## ANS – Leucoanthocyanidin dioxygenase in Vitis vinifera

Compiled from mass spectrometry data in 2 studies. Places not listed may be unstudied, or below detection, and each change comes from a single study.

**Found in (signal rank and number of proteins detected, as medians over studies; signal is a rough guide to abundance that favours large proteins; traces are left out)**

leaf petiole (Vitis vinifera with Grapevine red blotch virus): rank 440 of 4000 (1 study)
young leaf (Vitis vinifera with Grapevine red blotch virus): rank 520 of 2400 (1 study)
leaf petiole: rank 920 of 3900 (1 study)
leaf (Vitis vinifera with Grapevine red blotch virus): rank 950 of 3000 (1 study)
young leaf: rank 1300 of 2400 (1 study)

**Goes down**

veraison vs pre-veraison — berry mesocarp of Niagara Rosada grapevine — 12-fold (n=3)
post-veraison vs pre-veraison — berry mesocarp of Niagara Rosada grapevine — quantified only in Pre-veraison (n=3)
post-veraison vs veraison — berry mesocarp of Niagara Rosada grapevine — quantified only in Veraison (n=3)